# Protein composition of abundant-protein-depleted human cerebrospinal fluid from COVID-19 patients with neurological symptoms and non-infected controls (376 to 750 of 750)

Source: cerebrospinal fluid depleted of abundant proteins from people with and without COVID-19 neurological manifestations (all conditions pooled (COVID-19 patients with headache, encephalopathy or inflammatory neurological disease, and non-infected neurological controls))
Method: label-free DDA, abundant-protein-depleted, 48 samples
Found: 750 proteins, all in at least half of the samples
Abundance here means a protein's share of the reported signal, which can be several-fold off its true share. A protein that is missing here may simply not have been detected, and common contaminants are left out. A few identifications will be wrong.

gene_name	share (ppm)	found_in
SLC4A1	65	48/48
QDPR	65	45/48
COCH	65	48/48
PDGFB	65	48/48
DBI	64	46/48
HSPA8	64	46/48
WFDC2	64	46/48
PVR	63	46/48
VIM	63	45/48
SPOCK3	63	45/48
FUCA2	61	48/48
VSTM2B	61	44/48
SDF4	61	47/48
HGFAC	61	45/48
PLXNB2	60	48/48
LBP	60	47/48
ENO2	59	45/48
ART3	59	47/48
SPTA1	59	48/48
ADGRL3	59	45/48
CNTFR	58	48/48
QPCT	58	48/48
SFRP4	58	46/48
LSR	57	43/48
GAS6	57	46/48
PTPRN	56	48/48
IGHA1	56	43/48
LINGO1	56	45/48
HBG1	55	45/48
GGH	54	47/48
DEFA1	54	40/48
IGLL5	53	46/48
PGAM1	53	44/48
FOLR2	52	45/48
CTSS	52	44/48
SELL	52	44/48
BSG	51	42/48
OAF	50	48/48
LAIR1	49	45/48
BLVRB	47	47/48
SAA2	47	43/48
YWHAG	46	48/48
OLFM1	46	44/48
THBS1	45	41/48
FBN1	44	47/48
IGKV3-20	44	46/48
THBS2	44	48/48
GALNT2	44	48/48
TAFA5	44	44/48
IGLON5	44	45/48
PROC	43	45/48
MAG	41	48/48
FBLN2	41	45/48
CDH5	40	48/48
MRC1	40	48/48
TNFSF13	40	45/48
MCFD2	40	48/48
BCHE	40	46/48
SLC38A10	39	48/48
EFNB2	39	44/48
CBLN4	38	44/48
ROBO1	37	44/48
XYLT1	37	45/48
IGHA2	37	45/48
GOLIM4	37	48/48
SEMA6D	36	44/48
HLA-C	36	46/48
CTSH	36	47/48
MARCKS	36	44/48
NRP1	36	48/48
ACTBL2	36	32/48
H4C1	36	44/48
GAP43	35	45/48
HEXB	35	44/48
GNPTG	35	44/48
HYOU1	35	44/48
CALB1	35	48/48
F9	34	45/48
PROCR	34	44/48
PPIB	34	43/48
ST6GAL2	34	44/48
YWHAH	34	38/48
NENF	33	48/48
RGMB	33	46/48
SHBG	33	45/48
FCGR3A	33	48/48
LAMB2	33	46/48
IGHG2	33	41/48
CELSR2	33	44/48
MPO	32	45/48
CBLN3	32	44/48
IL18BP	31	43/48
PLD4	31	44/48
PTPRF	31	45/48
BCAM	31	46/48
HSP90B1	31	46/48
APOM	31	45/48
CCN2	31	46/48
FSTL4	31	46/48
CNTNAP2	30	47/48
YWHAE	30	45/48
ERAP1	30	39/48
CD200	29	47/48
EXTL2	29	45/48
POMGNT1	29	44/48
HAVCR2	29	46/48
EPDR1	29	45/48
NTNG1	29	45/48
CBLN1	29	40/48
APCS	29	43/48
CHI3L2	28	37/48
CRISP3	28	43/48
OLFML3	28	48/48
PZP	28	43/48
GRIA4	28	44/48
CHIT1	27	46/48
ARHGDIB	27	38/48
GFAP	27	44/48
SGCE	26	46/48
PRELP	26	45/48
FRZB	25	47/48
CDH4	25	43/48
BPGM	25	48/48
COL4A2	25	44/48
CPN1	25	48/48
MFAP4	25	43/48
DSC2	24	46/48
PCSK1	24	41/48
JAM3	23	42/48
FSTL3	23	44/48
APOC3	23	42/48
NXPH4	23	38/48
SST	23	46/48
PPIC	23	48/48
CA4	23	43/48
SH3BGRL	23	45/48
MAN2A1	23	44/48
IDS	23	44/48
YWHAB	22	45/48
IGHM	21	40/48
MANSC1	21	46/48
PRG4	21	44/48
SORCS1	21	43/48
TYRO3	21	40/48
RGMA	21	43/48
FCGR2C	21	40/48
THBS4	21	45/48
TXNDC5	20	40/48
COL15A1	20	46/48
ICAM2	20	44/48
CNTN4	20	47/48
TGFBR3	19	44/48
ANXA5	19	47/48
ANXA2	19	47/48
HSP90AA1	19	45/48
SNCG	19	41/48
DPP7	19	45/48
CD248	19	43/48
HS6ST3	19	43/48
CDH8	18	43/48
CXCL16	18	45/48
PCDH7	18	36/48
CTSF	18	47/48
CALM3	18	38/48
ASPH	18	42/48
CST6	18	43/48
MDGA2	18	46/48
CD320	18	43/48
LRP8	17	43/48
BPNT2	17	45/48
CACNA2D2	17	48/48
ACAN	17	44/48
GSR	17	43/48
PCDH9	17	42/48
CDH11	17	45/48
DDR1	17	48/48
MMRN2	17	45/48
PFN1	16	44/48
ATP1A2	16	46/48
GPLD1	16	41/48
NOTCH2	16	44/48
GPNMB	16	43/48
CFP	16	41/48
APOC2	16	39/48
EPHA5	15	43/48
CNTN3	15	43/48
COMP	15	37/48
CFHR3	15	43/48
PCDH1	15	41/48
GDA	15	45/48
SLC24A2	15	45/48
NUTF2	15	43/48
SSC5D	15	42/48
PRRT2	14	42/48
TCN2	14	45/48
LDHA	14	41/48
PROZ	14	48/48
MRC2	14	42/48
ANGPTL7	14	44/48
SH3BGRL3	13	43/48
EFEMP2	13	39/48
HLA-G	13	41/48
CDH1	13	43/48
CLSTN2	13	44/48
APOC1	13	40/48
SORL1	13	47/48
HEG1	13	42/48
MXRA8	12	45/48
NLGN2	12	41/48
LPA	12	41/48
ADGRB2	12	43/48
GDI1	12	44/48
MST1	12	43/48
PRDX1	12	40/48
FOLR1	11	41/48
EFCAB14	11	43/48
MANBA	11	37/48
B3GNT2	11	41/48
PLXDC1	11	45/48
NSG1	11	33/48
ICAM1	11	45/48
GSTP1	11	33/48
DSG2	11	43/48
CDH6	11	43/48
ESAM	10	42/48
SEMA6A	10	43/48
PRAP1	10	34/48
ABI3BP	10	40/48
JAM2	9.9	40/48
GOT2	9.8	39/48
TMEM132D	9.8	37/48
S100A4	9.6	37/48
DCC	9.6	33/48
NRP2	9.5	44/48
TREM2	9.5	38/48
TMEM59L	9.4	42/48
IL1RAP	9.3	45/48
GALNT7	9.3	39/48
FRRS1L	9.1	42/48
LTBP1	9.1	36/48
SMOC1	9.1	40/48
TALDO1	9	44/48
CSF2RA	8.8	42/48
CACNA2D3	8.6	39/48
FCN3	8.6	40/48
MASP2	8.5	38/48
EPX	8.5	30/48
KIT	8.5	38/48
HAPLN4	8.4	44/48
PCMT1	8.4	38/48
PRDX6	8.4	41/48
CTSC	8.4	43/48
ANK1	8.4	45/48
NLGN1	8.3	41/48
CD5L	8.3	41/48
SELENOM	8.2	42/48
B3GALNT1	8.1	43/48
SIGLEC5	8.1	41/48
SEMA4B	8	36/48
TNFRSF12A	8	39/48
C4BPB	7.9	39/48
LCN2	7.8	39/48
PRH1	7.8	35/48
CAMK2G	7.7	35/48
MANEAL	7.7	42/48
LYNX1	7.7	40/48
S100A6	7.6	39/48
CA3	7.6	45/48
GSTO1	7.6	38/48
PCDH10	7.5	39/48
TFF3	7.3	37/48
F13B	7.2	41/48
ITGBL1	7.2	33/48
AQP4	7.1	32/48
HLA-B	7.1	39/48
SRGN	7	34/48
LMNB1	6.9	36/48
HSP90AB1	6.9	31/48
CD81	6.9	33/48
EPHA7	6.8	39/48
DPP6	6.7	44/48
CAPG	6.7	45/48
PCDHGC3	6.6	40/48
LRP11	6.5	36/48
CACHD1	6.5	41/48
PARK7	6.4	41/48
CAMK2A	6.4	35/48
ATP1B1	6.3	37/48
OXT	6.2	33/48
GDI2	6.1	37/48
ATP6AP2	6.1	40/48
ANXA1	6	41/48
MFGE8	5.9	40/48
FMOD	5.9	38/48
CD109	5.8	42/48
GLG1	5.7	42/48
FGL2	5.6	33/48
LAYN	5.6	39/48
EPB41	5.5	26/48
PLS1	5.5	37/48
FCN2	5.4	37/48
NAGLU	5.3	32/48
MAN1C1	5.3	32/48
TPM3	5.3	31/48
OSCAR	5.1	32/48
ADA2	4.8	40/48
PALM	4.8	39/48
HAGH	4.8	39/48
FAT2	4.8	33/48
ENPP5	4.8	30/48
PCDHGC5	4.8	32/48
NAXE	4.7	30/48
CORO1A	4.4	32/48
NDRG2	4.3	28/48
ADD1	4.1	32/48
FLNA	4.1	26/48
H2BC21	3.8	35/48
SCGB1A1	3.8	30/48
SLITRK4	3.8	32/48
SECTM1	3.8	31/48
FAH	3.7	34/48
H3C1	3.7	29/48
ENPP6	3.7	38/48
GUCA2A	3.6	40/48
UCHL1	3.5	37/48
RAD23A	3.5	33/48
ALAD	3.4	33/48
CHRD	3.4	41/48
IGHD	3.4	30/48
SFN	3.4	34/48
SDCBP	3.3	28/48
AK1	3.3	30/48
F11	3.3	34/48
PEPD	3.3	34/48
EZR	3.2	31/48
PNP	3.2	33/48
HBG2	3.2	29/48
ACE	3.1	33/48
RNH1	3.1	33/48
H2AC20	3.1	36/48
TMEM132C	3	38/48
CLN5	3	28/48
HSPB1	3	35/48
CSPG4	3	26/48
S100A9	2.9	38/48
TKT	2.9	30/48
MIA3	2.9	34/48
LGALS7	2.8	40/48
ADAM15	2.8	31/48
TNFRSF1A	2.8	27/48
EGFR	2.8	32/48
AHCY	2.8	25/48
ACHE	2.8	28/48
LGALS1	2.6	34/48
CD84	2.5	27/48
PGD	2.3	30/48
SKP1	2.2	32/48
GAA	2.2	25/48
CAST	2	28/48
GALNT6	2	32/48
JUP	1.9	31/48
ISLR2	1.9	32/48
ACTA1	1.9	25/48
YWHAQ	1.7	28/48
GMFB	1.7	26/48
TUBA1A	1.7	31/48
P4HB	1.6	25/48
REG3A	1.5	26/48
HNRNPU	1.4	27/48
ATP5F1B	1.4	29/48
PILRA	1.2	25/48
VCL	1.1	25/48
PKP1	0.79	24/48
F13A1	0.54	24/48
HMGB2	0.35	26/48